# RPS21B Small ribosomal subunit protein eS21B, Saccharomyces cerevisiae

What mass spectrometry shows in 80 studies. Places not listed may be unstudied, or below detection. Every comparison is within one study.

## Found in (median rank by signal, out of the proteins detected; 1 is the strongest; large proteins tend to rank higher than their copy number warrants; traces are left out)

- colonies	rank 36 of 2500 (1 study)
- meiotic cells	rank 140 of 2600 (1 study)
- cultured cells	rank 200 of 2400 (62 studies, middle half 90 to 450)
- yeast bread (Triticum aestivum with Saccharomyces cerevisiae)	rank 260 of 1400 (1 study)

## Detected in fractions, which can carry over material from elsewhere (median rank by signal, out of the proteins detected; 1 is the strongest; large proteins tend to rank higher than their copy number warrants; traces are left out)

- cultured cells, 78,000 g pellet	rank 61 of 2800 (1 study)
- cultured cells, 24,000 g pellet	rank 68 of 3400 (1 study)
- cultured cells, 12,000 g pellet	rank 72 of 3600 (1 study)
- cultured cells, cytosol	rank 72 of 2600 (1 study)
- cultured cells, 1,000 g pellet	rank 93 of 3900 (1 study)
- cultured cells, 3,000 g pellet	rank 100 of 3900 (1 study)
- cultured cells, 6,000 g pellet	rank 110 of 4000 (1 study)
- cultured cells, size-exclusion fraction 5 (high molecular weight)	rank 46 of 610 (1 study)
- cultured cells, nucleus	rank 110 of 3400 (2 studies, 44 to 170)
- cultured cells, size-exclusion fraction 6 (high molecular weight)	rank 48 of 580 (1 study)
- cultured cells, insoluble fraction	rank 120 of 3200 (1 study)
- cultured cells, mitochondria	rank 200 of 3300 (2 studies, 160 to 230)
- cultured cells, ribosomes	rank 190 of 1900 (1 study)
- cultured cells, soluble fraction	rank 210 of 2000 (4 studies, 140 to 280)
- cultured cells, polysome fraction F4	rank 180 of 810 (1 study)
- cultured cells, heavy polysome fraction F5	rank 180 of 680 (1 study)
- cultured cells, polysome fraction F3	rank 210 of 840 (1 study)
- cultured cells, chromatin	rank 480 of 4000 (1 study)
- cultured cells, polysome fraction F2 (disomes)	rank 270 of 920 (1 study)

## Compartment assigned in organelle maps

- ribosome	yeast cells

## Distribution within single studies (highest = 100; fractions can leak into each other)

- fractions of cultured cells: 100 kDa filter retentate 100, 50 kDa filter retentate 6, 30 kDa filter retentate 5
- fractions of cultured cells: 78,000 g pellet 100, 24,000 g pellet 39, cytosol 36, 1,000 g pellet 23, down to 6,000 g pellet 15

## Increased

- 37 °C for 60 min vs 25 °C, wild type [Saccharomyces cerevisiae cells]: 2× (n=2)
- 0.45 mM H2O2 (15 min) vs untreated, monosome fraction [sucrose gradient fractions of formaldehyde-crosslinked cytoplasmic extracts from Saccharomyces cerevisiae BY4741 cells]: 7.5× (n=4)
- 10 mM 3-AT (15 min) vs untreated, monosome fraction [sucrose gradient fractions of formaldehyde-crosslinked cytoplasmic extracts from Saccharomyces cerevisiae BY4741 cells]: 9.4× (n=4)

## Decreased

- tunicamycin (4 h) vs untreated [wild-type Saccharomyces cerevisiae cells grown in SCD medium]: 2× (n=4)
- tunicamycin (4 h) vs untreated, in rpn4 deletion cells [wild-type Saccharomyces cerevisiae cells grown in SCD medium]: 1.5× (n=4)
- 12 °C vs 30 °C [Saccharomyces cerevisiae bioethanol strain Ethanol Red grown in anaerobic glucose-limited chemostats]: 12× (n=3)
- 10 h vs 0 h in sporulation medium [diploid SK1 budding yeast cells]: 2.2× (n=3)
- 41°C for 4 h vs 25°C, in wild-type [Saccharomyces cerevisiae BY4741 cells grown in YPD]: 1.7× (n=3)

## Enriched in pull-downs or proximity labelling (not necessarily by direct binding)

- Stm1 pull-down vs GFP control pull-down [anti-c-Myc pull-downs from Saccharomyces cerevisiae cells treated with cycloheximide]: 20× (n=3)
- Stm1 deltaIDR pull-down vs GFP control pull-down [anti-c-Myc pull-downs from Saccharomyces cerevisiae cells treated with cycloheximide]: 17× (n=3)
- Prp43-TAP pull-down vs untagged control pull-down [TAP pull-downs from Saccharomyces cerevisiae BY4741 cells grown in YPD]: 19× (n=4)
- FLAG-tagged Jlp2 pull-down vs HA-tagged Jlp2 control [anti-FLAG pull-downs from Saccharomyces cerevisiae cells]: 11× (n=4)

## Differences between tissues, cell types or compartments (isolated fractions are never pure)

- pellet vs supernatant fraction, unstressed [high-speed sedimentation fractions of cross-linked lysate of Saccharomyces cerevisiae cells expressing Myc-tagged Tpk3]: 9.8× lower (n=3)

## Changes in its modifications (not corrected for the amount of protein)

- S84 phosphorylation (Q3E754): 8 days of starvation vs exponential growth, both untreated [Saccharomyces cerevisiae cells grown in SD medium]: 2.5× higher (n=3)
- S84 phosphorylation (Q3E754): starvation vs exponential growth [Saccharomyces cerevisiae BY4741 cells]: 2.8× lower (n=2)
- S86 phosphorylation (Q3E754): starvation vs exponential growth [Saccharomyces cerevisiae BY4741 cells]: 2.1× lower (n=2)